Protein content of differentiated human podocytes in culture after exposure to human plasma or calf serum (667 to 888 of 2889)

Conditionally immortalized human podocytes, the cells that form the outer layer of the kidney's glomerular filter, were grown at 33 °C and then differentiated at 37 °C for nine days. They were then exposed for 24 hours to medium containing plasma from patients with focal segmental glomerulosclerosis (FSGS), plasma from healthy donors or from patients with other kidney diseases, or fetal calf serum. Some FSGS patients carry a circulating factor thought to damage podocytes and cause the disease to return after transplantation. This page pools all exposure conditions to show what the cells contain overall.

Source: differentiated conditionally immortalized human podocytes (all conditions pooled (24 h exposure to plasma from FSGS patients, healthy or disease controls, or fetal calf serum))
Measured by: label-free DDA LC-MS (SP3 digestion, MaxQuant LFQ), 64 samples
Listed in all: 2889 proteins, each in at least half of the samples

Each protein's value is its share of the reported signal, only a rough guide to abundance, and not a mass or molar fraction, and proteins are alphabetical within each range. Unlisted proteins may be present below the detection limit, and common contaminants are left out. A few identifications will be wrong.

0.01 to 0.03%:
Symbol,Description
ABCE1,ATP-binding cassette sub-family E member 1
ABHD12,Lysophosphatidylserine lipase ABHD12
ACAT1,"Acetyl-CoA acetyltransferase, mitochondrial"
ACAT2,"Acetyl-CoA acetyltransferase, cytosolic"
ACO1,Cytoplasmic aconitate hydratase
ACSL3,Fatty acid CoA ligase Acsl3
ADAR,Double-stranded RNA-specific adenosine deaminase
ADK,Adenosine kinase
AK1,Adenylate kinase isoenzyme 1
AK2,"Adenylate kinase 2, mitochondrial"
AKR1A1,Aldo-keto reductase family 1 member A1
ALDH9A1,4-trimethylaminobutyraldehyde dehydrogenase
ALYREF,Aly/REF export factor
ANLN,Anillin
ANPEP,Aminopeptidase N
ARPC5,Actin-related protein 2/3 complex subunit 5
ATP5MG,"ATP synthase F(0) complex subunit g, mitochondrial"
ATP6V1B2,"V-type proton ATPase subunit B, brain isoform"
ATP6V1C1,V-type proton ATPase subunit C 1
BAG2,BAG family molecular chaperone regulator 2
BAX,Apoptosis regulator BAX
BLVRA,Biliverdin reductase A
BUB3,Mitotic checkpoint protein BUB3
BZW1,eIF5-mimic protein 2
CARS1,"Cysteine--tRNA ligase, cytoplasmic"
CASP3,Caspase-3
CBX5,Chromobox protein homolog 5
CCAR2,Cell cycle and apoptosis regulator protein 2
CFL2,Cofilin-2
CHCHD3,MICOS complex subunit MIC19
CKAP2,Cytoskeleton-associated protein 2
CKAP5,Cytoskeleton-associated protein 5
CLINT1,Clathrin interactor 1
CMPK1,UMP-CMP kinase
COL1A1,Collagen alpha-1(I) chain
COLGALT1,Procollagen galactosyltransferase 1
CPNE1,Copine-1
CPPED1,Serine/threonine-protein phosphatase CPPED1
CPT1A,"Carnitine O-palmitoyltransferase 1, liver isoform"
CROCC,Rootletin
CTNNB1,Catenin beta-1
CTNND1,Catenin delta-1
CTSA,Lysosomal protective protein
DDX21,Nucleolar RNA helicase 2
DEK,Protein DEK
DHX15,ATP-dependent RNA helicase DHX15
DIAPH1,Protein diaphanous homolog 1
DNAJB11,DnaJ homolog subfamily B member 11
DNM2,Dynamin-2
DSG2,Desmoglein-2
DTYMK,Thymidylate kinase
DYNC1LI2,Cytoplasmic dynein 1 light intermediate chain 2
ECH1,"Delta(3,5)-Delta(2,4)-dienoyl-CoA isomerase, mitochondrial"
ECI2,Enoyl-CoA delta isomerase 2
EFHD2,EF-hand domain-containing protein D2
EFTUD2,116 kDa U5 small nuclear ribonucleoprotein component
EIF1AX,"Eukaryotic translation initiation factor 1A, X-chromosomal"
EIF3H,Eukaryotic translation initiation factor 3 subunit H
EIF4B,Eukaryotic translation initiation factor 4B
EIF5,Eukaryotic translation initiation factor 5
ELAVL1,ELAV-like protein 1
EPB41L3,Band 4.1-like protein 3
EPDR1,Mammalian ependymin-related protein 1
EPHA2,Ephrin type-A receptor 2
FARSB,Phenylalanine--tRNA ligase beta subunit
FDPS,Farnesyl pyrophosphate synthase
FKBP1A,Peptidyl-prolyl cis-trans isomerase FKBP1A
FKBP3,Peptidyl-prolyl cis-trans isomerase FKBP3
FLII,Protein flightless-1 homolog
FLOT1,Flotillin-1
FLOT2,Flotillin-2
FUCA1,Tissue alpha-L-fucosidase
FXR1,RNA-binding protein FXR1
G3BP2,Ras GTPase-activating protein-binding protein 2
GALNT2,Polypeptide N-acetylgalactosaminyltransferase 2
GDI1,Rab GDP dissociation inhibitor alpha
GNAS,Guanine nucleotide-binding protein G(s) subunit alpha isoforms short
GNB2,Guanine nucleotide-binding protein G(I)/G(S)/G(T) subunit beta-2
GNS,N-acetylglucosamine-6-sulfatase
GOT1,"Aspartate aminotransferase, cytoplasmic"
GPD2,"Glycerol-3-phosphate dehydrogenase, mitochondrial"
GSDME,Gasdermin-E
GSPT1,Eukaryotic peptide chain release factor GTP-binding subunit ERF3A
GSTK1,Glutathione S-transferase kappa 1
HMGA2,High mobility group protein HMGI-C
HNRNPR,Heterogeneous nuclear ribonucleoprotein R
HNRNPUL1,Heterogeneous nuclear ribonucleoprotein U-like protein 1
HP1BP3,Heterochromatin protein 1-binding protein 3
HPRT1,Hypoxanthine-guanine phosphoribosyltransferase
HSPB1,Heat shock protein beta-1
IGF2BP2,Insulin-like growth factor 2 mRNA-binding protein 2
IGF2BP3,Insulin-like growth factor 2 mRNA-binding protein 3
IGFBP7,Insulin-like growth factor-binding protein 7
ILF2,Interleukin enhancer-binding factor 2
IPO7,Importin-7
KHDRBS1,"KH domain-containing, RNA-binding, signal transduction-associated protein 1"
KRAS,GTPase KRas
LETM1,Mitochondrial proton/calcium exchanger protein
LGALS1,Galectin-1
LMAN2,Vesicular integral-membrane protein VIP36
LNPEP,Leucyl-cystinyl aminopeptidase
LSS,Lanosterol synthase
LTA4H,Leukotriene A-4 hydrolase
LUC7L2,Putative RNA-binding protein Luc7-like 2
LUZP1,Leucine zipper protein 1
M6PR,Cation-dependent mannose-6-phosphate receptor
MARS1,"Methionine--tRNA ligase, cytoplasmic"
MAT2A,S-adenosylmethionine synthase isoform type-2
MBOAT7,Membrane-bound acylglycerophosphatidylinositol O-acyltransferase MBOAT7
MCM4,DNA replication licensing factor MCM4
MCM5,DNA replication licensing factor MCM5
MCM7,DNA replication licensing factor MCM7
ME2,"NAD-dependent malic enzyme, mitochondrial"
MESD,LRP chaperone MESD
MKI67,Proliferation marker protein Ki-67
MSH2,DNA mismatch repair protein Msh2
MT2A/MT1X/MT1G,Metallothionein-2
MTDH,Protein LYRIC
MYDGF,Myeloid-derived growth factor
MYL9,Myosin regulatory light polypeptide 9
MYO1E,Unconventional myosin-Ie
MYO6,Unconventional myosin-VI
NOMO1,BOS complex subunit NOMO1
NSUN2,RNA cytosine C(5)-methyltransferase NSUN2
NT5E,5'-nucleotidase
NUP93,Nuclear pore complex protein Nup93
OAT,"Ornithine aminotransferase, mitochondrial"
OXSR1,Serine/threonine-protein kinase OSR1
PARVA,Alpha-parvin
PCBP2,Poly(rC)-binding protein 2
PDIA5,Protein disulfide-isomerase A5
PGM2,Phosphopentomutase
PITRM1,"Presequence protease, mitochondrial"
PLIN2,Perilipin-2
PLOD1,"Procollagen-lysine,2-oxoglutarate 5-dioxygenase 1"
PRKAR1A,cAMP-dependent protein kinase type I-alpha regulatory subunit
PRKCSH,Glucosidase 2 subunit beta
PRPF19,Pre-mRNA-processing factor 19
PSMB5,Proteasome subunit beta type-5
PSMC3,26S proteasome regulatory subunit 6A
PSMC4,26S proteasome regulatory subunit 6B
PSPC1,Paraspeckle component 1
PTGR1,Prostaglandin reductase 1
PTPN1,Tyrosine-protein phosphatase non-receptor type 1
QPRT,Nicotinate-nucleotide pyrophosphorylase [carboxylating]
RAB21,Ras-related protein Rab-21
RAB2A/RAB2B,Ras-related protein Rab-2A
RAC1/RAC3,Ras-related C3 botulinum toxin substrate 1
RAD50,DNA repair protein RAD50
RALA,Ras-related protein Ral-A
RANBP2,E3 SUMO-protein ligase RanBP2
RBM8A,RNA-binding protein 8A
RER1,Protein RER1
RETSAT,"All-trans-retinol 13,14-reductase"
RNF213,E3 ubiquitin-protein ligase RNF213
RPL24,Large ribosomal subunit protein eL24
RPL9,Large ribosomal subunit protein uL6
RPS27,Small ribosomal subunit protein eS27
RPSA,Small ribosomal subunit protein uS2
RRAS2,Ras-related protein R-Ras2
RRM2,Ribonucleoside-diphosphate reductase subunit M2
RTN3,Reticulon-3
SARS1,"Serine--tRNA ligase, cytoplasmic"
SDHA,"Succinate dehydrogenase [ubiquinone] flavoprotein subunit, mitochondrial"
SERPINB1,Leukocyte elastase inhibitor
SERPINB6,Serpin B6
SF3B1,Splicing factor 3B subunit 1
SF3B3,Splicing factor 3B subunit 3
SFXN1,Sideroflexin-1
SLC16A1,Monocarboxylate transporter 1
SLC16A3,Monocarboxylate transporter 4
SLC25A10,Mitochondrial dicarboxylate carrier
SLC25A11,Mitochondrial 2-oxoglutarate/malate carrier protein
SLC25A13,"Electrogenic aspartate/glutamate antiporter SLC25A13, mitochondrial"
SLC25A24,Mitochondrial adenyl nucleotide antiporter SLC25A24
SLC2A1,"Solute carrier family 2, facilitated glucose transporter member 1"
SMC1A,Structural maintenance of chromosomes protein 1A
SNRNP70,U1 small nuclear ribonucleoprotein 70 kDa
SNRPD1,Small nuclear ribonucleoprotein Sm D1
SNX2,Sorting nexin-2
SNX6,Sorting nexin-6
SPAG9,
SRP68,Signal recognition particle subunit SRP68
SRP72,Signal recognition particle subunit SRP72
SRP9,Signal recognition particle 9 kDa protein
SRPRB,Signal recognition particle receptor subunit beta
SRSF3,Serine/arginine-rich splicing factor 3
STAU1,Double-stranded RNA-binding protein Staufen homolog 1
STOM,Stomatin
STT3B,Dolichyl-diphosphooligosaccharide--protein glycosyltransferase subunit STT3B
STX12,Syntaxin-12
TARDBP,TAR DNA-binding protein 43
TBCA,Tubulin-specific chaperone A
TBCB,Tubulin-folding cofactor B
TCEA1,Transcription elongation factor A protein 1
THOP1,Thimet oligopeptidase
TIGAR,"Fructose-2,6-bisphosphatase TIGAR"
TJP1,Tight junction protein 1
TMED2,Transmembrane emp24 domain-containing protein 2
TMPO,"Lamina-associated polypeptide 2, isoform alpha"
TMX3,Protein disulfide-isomerase TMX3
TOR1AIP1,Torsin-1A-interacting protein 1
TRAP1,"Heat shock protein 75 kDa, mitochondrial"
TSN,Translin
TUBA1C,Tubulin alpha-1C chain
TWF2,Twinfilin-2
TXLNA,Alpha-taxilin
U2AF1/U2AF1L4,Splicing factor U2AF 35 kDa subunit
U2AF2,Splicing factor U2AF 65 kDa subunit
UBA2,SUMO-activating enzyme subunit 2
UBAP2L,Ubiquitin-associated protein 2-like
UBE2I,SUMO-conjugating enzyme UBC9
UBE2V1,Ubiquitin-conjugating enzyme E2 variant 1
UPF1,Regulator of nonsense transcripts 1
USP5,Ubiquitin carboxyl-terminal hydrolase 5
VAMP3,Vesicle-associated membrane protein 3
VBP1,Prefoldin subunit 3
VDAC3,Non-selective voltage-gated ion channel VDAC3
WARS1,"Tryptophan--tRNA ligase, cytoplasmic"
XPO1,Exportin-1
YTHDF3,YTH domain-containing family protein 3
ZC3HAV1,Zinc finger CCCH-type antiviral protein 1